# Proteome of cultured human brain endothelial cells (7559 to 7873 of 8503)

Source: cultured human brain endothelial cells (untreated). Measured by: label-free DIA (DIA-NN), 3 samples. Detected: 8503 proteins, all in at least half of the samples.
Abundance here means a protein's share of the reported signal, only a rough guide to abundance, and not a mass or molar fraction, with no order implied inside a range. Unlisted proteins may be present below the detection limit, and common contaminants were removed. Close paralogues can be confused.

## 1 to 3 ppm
• ATP-binding cassette sub-family C member 10 (ABCC10)
• ATP-binding cassette sub-family G member 1 (ABCG1)
• Protein ABHD13 (ABHD13)
• Acyl-CoA dehydrogenase family member 11 (ACAD11)
• Actin-related protein 3B (ACTR3B)
• Activin receptor type-1B (ACVR1B)
• Acylphosphatase-2 (ACYP2)
• Adenylate cyclase type 4 (ADCY4)
• Adhesion G protein-coupled receptor E5 (ADGRE5)
• ADP-ribosylhydrolase ARH1 (ADPRH)
• Kynurenine formamidase (AFMID)
• Akirin-2 (AKIRIN2)
• Protein angel homolog 2 (ANGEL2)
• Ankyrin-3 (ANK3)
• Ankyrin repeat and IBR domain-containing protein 1 (ANKIB1)
• Ankyrin repeat domain-containing protein 12 (ANKRD12)
• Serine/threonine-protein phosphatase 6 regulatory ankyrin repeat subunit B (ANKRD44)
• AP-1 complex-associated regulatory protein (AP1AR)
• Adenomatous polyposis coli protein (APC)
• DNA dC->dU-editing enzyme APOBEC-3F (APOBEC3F)
• Amyloid protein-binding protein 2 (APPBP2)
• Aspartate beta-hydroxylase domain-containing protein 2 (ASPHD2)
• ATPase family AAA domain-containing protein 2 (ATAD2)
• Cysteine protease ATG4C (ATG4C)
• Phospholipid-transporting ATPase IF (ATP11B)
• Ataxin-7-like protein 3 (ATXN7L3)
• BAR/IMD domain-containing adapter protein 2-like 2 (BAIAP2L2)
• BBSome complex member BBS1 (BBS1)
• BRD4-interacting chromatin-remodeling complex-associated protein (BICRA)
• Bridge-like lipid transfer protein family member 3A (BLTP3A)
• Bridge-like lipid transfer protein family member 3B (BLTP3B)
• Polycomb complex protein BMI-1 (BMI1)
• Breast cancer metastasis-suppressor 1 (BRMS1)
• BTB/POZ domain-containing protein 2 (BTBD2)
• Butyrophilin subfamily 3 member A3 (BTN3A3)
• Uncharacterized protein C11orf96 (C11orf96)
• Protein C1orf43 (C1orf43)
• Complement C1q tumor necrosis factor-related protein 3 (C1QTNF3)
• Complement C1r subcomponent-like protein (C1RL)
• Calcium/calmodulin-dependent protein kinase kinase 1 (CAMKK1)
• Coiled-coil domain-containing protein 28A (CCDC28A)
• Cyclin-L2 (CCNL2)
• Serine-rich coiled-coil domain-containing protein 2 (CCSER2)
• Cell division cycle-associated 7-like protein (CDCA7L)
• Borealin (CDCA8)
• Cysteine-rich DPF motif domain-containing protein 1 (CDPF1)
• Centromere protein F (CENPF)
• Centrosomal protein of 290 kDa (CEP290)
• Chromodomain-helicase-DNA-binding protein 6 (CHD6)
• Chromodomain-helicase-DNA-binding protein 9 (CHD9)
• Carbohydrate sulfotransferase 7 (CHST7)
• H(+)/Cl(-) exchange transporter 5 (CLCN5)
• Protein CLN8 (CLN8)
• Centrobin (CNTROB)
• Collagen alpha-5(IV) chain (COL4A5)
• Cytoplasmic polyadenylation element-binding protein 2 (CPEB2)
• Capping protein-inhibiting regulator of actin dynamics (CRACD)
• Macrophage colony-stimulating factor 1 (CSF1)
• DALR anticodon-binding domain-containing protein 3 (DALRD3)
• DDB1- and CUL4-associated factor 10 (DCAF10)
• Phospholipase DDHD1 (DDHD1)
• Differentially expressed in FDCP 8 homolog (DEF8)
• DENN domain-containing protein 1A (DENND1A)
• Diacylglycerol kinase epsilon (DGKE)
• Dehydrodolichyl diphosphate synthase complex subunit DHDDS (DHDDS)
• Distal membrane-arm assembly complex protein 1 (DMAC1)
• Dual specificity tyrosine-phosphorylation-regulated kinase 1B (DYRK1B)
• Protein ECT2 (ECT2)
• EEF1A lysine methyltransferase 4 (EEF1AKMT4)
• Epidermal growth factor receptor (EGFR)
• Eukaryotic translation initiation factor 4E type 3 (EIF4E3)
• Endosome-associated-trafficking regulator 1 (ENTR1)
• Serine/threonine-protein kinase/endoribonuclease IRE1 (ERN1)
• Steroid hormone receptor ERR1 (ESRRA)
• Serine protease FAM111B (FAM111B)
• Protein FAM151B (FAM151B)
• Protein FAM193A (FAM193A)
• F-box/LRR-repeat protein 7 (FBXL7)
• F-box only protein 9 (FBXO9)
• F-box/WD repeat-containing protein 2 (FBXW2)
• F-box/WD repeat-containing protein 5 (FBXW5)
• F-box/WD repeat-containing protein 8 (FBXW8)
• Protein fem-1 homolog B (FEM1B)
• FYVE, RhoGEF and PH domain-containing protein 6 (FGD6)
• FGFR1 oncogene partner 2 (FGFR1OP2)
• Forkhead box protein C1 (FOXC1)
• Forkhead box protein J2 (FOXJ2)
• FERM domain-containing protein 4B (FRMD4B)
• GRB2-associated-binding protein 1 (GAB1)
• Neutral alpha-glucosidase C (GANC)
• GATA zinc finger domain-containing protein 1 (GATAD1)
• GTP cyclohydrolase 1 feedback regulatory protein (GCHFR)
• Gamma-glutamylaminecyclotransferase (GGACT)
• Glycoprotein integral membrane protein 1 (GINM1)
• PDZ domain-containing protein GIPC3 (GIPC3)
• Beta-galactosidase-1-like protein (GLB1L)
• GON-4-like protein (GON4L/YY1AP1)
• G-protein coupled receptor-associated sorting protein 2 (GPRASP2)
• Alanine aminotransferase 2 (GPT2)
• GTP-binding protein 2 (GTPBP2)
• E3 ubiquitin-protein ligase HACE1 (HACE1)
• HMG box-containing protein 1 (HBP1)
• Polyamine deacetylase HDAC10 (HDAC10)
• 5'-deoxynucleotidase HDDC2 (HDDC2)
• Homocysteine-responsive endoplasmic reticulum-resident ubiquitin-like domain member 2 protein (HERPUD2)
• Transcription factor HES-1 (HES1)
• Hepatocyte growth factor activator serine protease (HGFAC)
• Hypermethylated in cancer 1 protein (HIC1)
• High mobility group nucleosome-binding domain-containing protein 3 (HMGN3)
• HMG domain-containing protein 4 (HMGXB4)
• Hyaluronan mediated motility receptor (HMMR)
• Homer protein homolog 1 (HOMER1)
• Homeodomain-only protein (HOPX)
• Homeobox protein Hox-D8 (HOXD8)
• L-fucose dehydrogenase (HSD17B14)
• Inhibitor of Bruton tyrosine kinase (IBTK)
• Little elongation complex subunit 2 (ICE2)
• Intraflagellar transport protein 88 homolog (IFT88)
• Immunoglobulin superfamily member 8 (IGSF8)
• Inhibitor of nuclear factor kappa-B kinase subunit epsilon (IKBKE)
• Interleukin-13 receptor subunit alpha-1 (IL13RA1)
• Interleukin-17 receptor A (IL17RA)
• Inhibitor of growth protein 1 (ING1)
• Inhibitor of growth protein 3 (ING3)
• Inhibin beta A chain (INHBA)
• Type II inositol 1,4,5-trisphosphate 5-phosphatase (INPP5B)
• KICSTOR complex protein ITFG2 (ITFG2)
• Tyrosine-protein kinase JAK2 (JAK2)
• Histone acetyltransferase KAT6A (KAT6A)
• KATNB1-like protein 1 (KATNBL1)
• Kit ligand (KITLG)
• Krueppel-like factor 12 (KLF12)
• Krueppel-like factor 13 (KLF13)
• Krueppel-like factor 2 (KLF2)
• Kelch-like protein 3 (KLHL3)
• Kelch-like protein 6 (KLHL6)
• Hormone-sensitive lipase (LIPE)
• Ligand of Numb protein X 2 (LNX2)
• Low-density lipoprotein receptor-related protein 5 (LRP5)
• Leucine-rich repeat-containing protein 28 (LRRC28)
• Lymphocyte antigen 96 (LY96)
• LYR motif-containing protein 1 (LYRM1)
• Mucosa-associated lymphoid tissue lymphoma translocation protein 1 (MALT1)
• Mitogen-activated protein kinase 13 (MAPK13)
• Microtubule-associated serine/threonine-protein kinase 2 (MAST2)
• Serine/threonine-protein kinase greatwall (MASTL)
• Microspherule protein 1 (MCRS1)
• Multiple C2 and transmembrane domain-containing protein 1 (MCTP1)
• Mitochondrial calcium uniporter regulator 1 (MCUR1)
• Beta-1,3-N-acetylglucosaminyltransferase manic fringe (MFNG)
• Methylated-DNA--protein-cysteine methyltransferase (MGMT)
• E3 ubiquitin-protein ligase makorin-1 (MKRN1)
• Molybdenum cofactor sulfurase (MOCOS)
• Mpv17-like protein 2 (MPV17L2)
• 5-taurinomethyluridine-[tRNA] synthase subunit MTO1, mitochondrial (MTO1)
• Myosin-2 (MYH2)
• N-alpha-acetyltransferase 80 (NAA80)
• SOSS complex subunit B2 (NABP1)
• Neuron navigator 3 (NAV3)
• Natural cytotoxicity triggering receptor 3 ligand 1 (NCR3LG1)
• NEDD4 family-interacting protein 1 (NDFIP1)
• Endoplasmic reticulum membrane sensor NFE2L1 (NFE2L1)
• NF-kappa-B inhibitor-like protein 1 (NFKBIL1)
• NF-kappa-B inhibitor-interacting Ras-like protein 1 (NKIRAS1)
• Neuroligin-1 (NLGN1)
• Nocturnin (NOCT)
• NADPH oxidase 4 (NOX4)
• GATOR1 complex protein NPRL2 (NPRL2)
• Nuclear receptor subfamily 2 group C member 1 (NR2C1)
• Out at first protein homolog (OAF)
• Occludin (OCLN)
• 2-oxoglutarate and iron-dependent oxygenase domain-containing protein 2 (OGFOD2)
• Opioid growth factor receptor-like protein 1 (OGFRL1)
• Origin recognition complex subunit 1 (ORC1)
• Protein OSCP1 (OSCP1)
• OTU domain-containing protein 5 (OTUD5)
• PAXIP1-associated glutamate-rich protein 1 (PAGR1)
• Protein mono-ADP-ribosyltransferase PARP16 (PARP16)
• PAS domain-containing serine/threonine-protein kinase (PASK)
• Pre-B-cell leukemia transcription factor 3 (PBX3)
• Protocadherin gamma-B5 (PCDHGB5)
• Polycomb group RING finger protein 6 (PCGF6)
• PCNA-associated factor (PCLAF)
• 3',5'-cyclic-AMP phosphodiesterase 4A (PDE4A/PDE4B/PDE4D)
• cGMP-specific 3',5'-cyclic phosphodiesterase (PDE5A)
• Peroxisome biogenesis factor 10 (PEX10)
• Peroxisome assembly protein 12 (PEX12)
• PHD finger protein 12 (PHF12)
• Phosphatidylinositol N-acetylglucosaminyltransferase subunit Q (PIGQ)
• Phosphoinositide-3-kinase-interacting protein 1 (PIK3IP1)
• Phosphatidylinositol 3-kinase regulatory subunit beta (PIK3R2)
• Membrane-associated phosphatidylinositol transfer protein 3 (PITPNM3)
• Cytosolic phospholipase A2 gamma (PLA2G4C)
• Secretory phospholipase A2 receptor (PLA2R1)
• Pleckstrin homology domain-containing family A member 2 (PLEKHA2)
• Puratrophin-1 (PLEKHG4)
• Pleckstrin homology domain-containing family J member 1 (PLEKHJ1)
• Phospholipid phosphatase 2 (PLPP2)
• Protein O-mannosyl-transferase 2 (POMT2)
• Proline and serine-rich protein 3 (PROSER3)
• tRNA pseudouridine synthase-like 1 (PUSL1)
• PWWP domain-containing DNA repair factor 3A (PWWP3A)
• Nicotinate-nucleotide pyrophosphorylase [carboxylating] (QPRT)
• Rab11 family-interacting protein 1 (RAB11FIP1)
• Ras-related protein Rab-38 (RAB38)
• Ral GTPase-activating protein subunit alpha-1 (RALGAPA1)
• Roquin-2 (RC3H2)
• Transcription factor RelB (RELB)
• N-acylglucosamine 2-epimerase (RENBP)
• RE1-silencing transcription factor (REST)
• Regulator of cell cycle RGCC (RGCC)
• RILP-like protein 2 (RILPL2)
• RecQ-mediated genome instability protein 2 (RMI2)
• Rho-related GTP-binding protein RhoE (RND3)
• Aminopeptidase RNPEPL1 (RNPEPL1)
• Rotatin (RTTN)
• Runt-related transcription factor 1 (RUNX1)
• RWD domain-containing protein 2B (RWDD2B)
• Suppressor APC domain-containing protein 2 (SAPCD2)
• NAD(+) hydrolase SARM1 (SARM1)
• Protein salvador homolog 1 (SAV1)
• SAYSvFN domain-containing protein 1 (SAYSD1)
• Protein SCAI (SCAI)
• S phase cyclin A-associated protein in the endoplasmic reticulum (SCAPER)
• Sentrin-specific protease 7 (SENP7)
• Sideroflexin-5 (SFXN5)
• Beta-sarcoglycan (SGCB)
• SH2 domain-containing adapter protein B (SHB)
• Protein Shroom1 (SHROOM1)
• Serine/threonine-protein kinase SIK2 (SIK2)
• Suppressor of IKBKE 1 (SIKE1)
• SIN3-HDAC complex-associated factor (SINHCAF)
• Signal-induced proliferation-associated 1-like protein 2 (SIPA1L2)
• NAD-dependent protein deacetylase sirtuin-1 (SIRT1)
• Solute carrier family 12 member 6 (SLC12A6)
• Kidney mitochondrial carrier protein 1 (SLC25A30)
• Solute carrier family 35 member E2B (SLC35E2B)
• Sodium-coupled neutral amino acid transporter 5 (SLC38A5)
• Solute carrier family 41 member 3 (SLC41A3)
• SLIT and NTRK-like protein 4 (SLITRK4)
• Sphingomyelin phosphodiesterase 2 (SMPD2)
• Cyclic GMP-AMP phosphodiesterase SMPDL3A (SMPDL3A)
• Transcription factor Sp2 (SP2)
• Spermatogenesis-associated protein 2-like protein (SPATA2L)
• Spindle and centriole-associated protein 1 (SPICE1)
• Protein sprouty homolog 4 (SPRY4)
• Single-stranded DNA-binding protein 4 (SSBP4)
• Stabilin-2 (STAB2)
• StAR-related lipid transfer protein 3 (STARD3)
• Serine/threonine-protein kinase 32C (STK32C)
• Transmembrane anterior posterior transformation protein 1 homolog (TAPT1)
• TBC1 domain family member 25 (TBC1D25)
• TBC1 domain family member 30 (TBC1D30)
• TANK-binding kinase 1-binding protein 1 (TBKBP1)
• Transcription factor 7-like 1 (TCF7L1)
• Testis development-related protein (TDRP)
• Peroxynitrite isomerase THAP4 (THAP4)
• Thrombospondin-3 (THBS3)
• Protein THEMIS2 (THEMIS2)
• Transducin-like enhancer protein 4 (TLE4)
• Serine/threonine-protein kinase tousled-like 1 (TLK1)
• Toll-like receptor 4 (TLR4)
• Transmembrane and coiled-coil domains protein 1 (TMCC1)
• Transmembrane protein 106A (TMEM106A)
• Transmembrane protein 115 (TMEM115)
• Trimeric intracellular cation channel type B (TMEM38B)
• Tenascin (TNC)
• Tumor necrosis factor receptor superfamily member 10A (TNFRSF10A)
• Tumor necrosis factor ligand superfamily member 10 (TNFSF10)
• Trinucleotide repeat-containing gene 18 protein (TNRC18)
• DNA topoisomerase 2-binding protein 1 (TOPBP1)
• Two pore channel protein 1 (TPCN1)
• Trafficking kinesin-binding protein 2 (TRAK2)
• Trafficking protein particle complex subunit 14 (TRAPPC14)
• tRNA:m(4)X modification enzyme TRM13 homolog (TRMT13)
• Probable tRNA (uracil-O(2)-)-methyltransferase (TRMT44)
• Pseudouridylate synthase TRUB2, mitochondrial (TRUB2)
• Tetraspanin-5 (TSPAN5)
• Tetratricopeptide repeat protein 39C (TTC39C)
• Transcription termination factor 2 (TTF2)
• Tumor suppressor candidate gene 1 protein (TUSC1)
• Twinkle mtDNA helicase (TWNK)
• tRNA wybutosine-synthesizing protein 3 homolog (TYW3)
• Ubiquitin-conjugating enzyme E2 E2 (UBE2E2)
• Ubinuclein-2 (UBN2)
• UBX domain-containing protein 2A (UBXN2A)
• Putative E3 ubiquitin-protein ligase UNKL (UNKL)
• Ubl carboxyl-terminal hydrolase 18 (USP18)
• Ubiquitin carboxyl-terminal hydrolase 22 (USP22)
• Ubiquitin carboxyl-terminal hydrolase 42 (USP42)
• Ubiquitin carboxyl-terminal hydrolase 46 (USP46)
• GATOR2 complex protein WDR24 (WDR24)
• WD repeat-containing protein 35 (WDR35)
• WD repeat-containing protein 76 (WDR76)
• WD repeat, SAM and U-box domain-containing protein 1 (WDSUB1)
• Zinc finger BED domain-containing protein 6 (ZBED6)
• Zinc finger and BTB domain-containing protein 1 (ZBTB1)
• Zinc finger and BTB domain-containing protein 11 (ZBTB11)
• Zinc finger and BTB domain-containing protein 38 (ZBTB38)
• Palmitoyltransferase ZDHHC4 (ZDHHC4)
• AN1-type zinc finger protein 5 (ZFAND5)
• Zinc fingers and homeoboxes protein 1 (ZHX1)
• Zinc finger protein with KRAB and SCAN domains 8 (ZKSCAN8)
• Zinc finger MYM-type protein 1 (ZMYM1)
• Zinc finger protein 106 (ZNF106)
• Zinc finger protein 358 (ZNF358)
• Zinc finger protein 444 (ZNF444)
• Zinc finger protein 608 (ZNF608)
• Zinc finger protein 668 (ZNF668)
• Zinc finger protein 770 (ZNF770)
• Zinc finger protein 771 (ZNF771)
• Zinc finger protein 792 (ZNF792)
• Zinc-regulated GTPase metalloprotein activator 1A (ZNG1A)
• U2 small nuclear ribonucleoprotein auxiliary factor 35 kDa subunit-related protein 1 (ZRSR2P1/ZRSR2)
• Zinc finger and SCAN domain-containing protein 26 (ZSCAN26)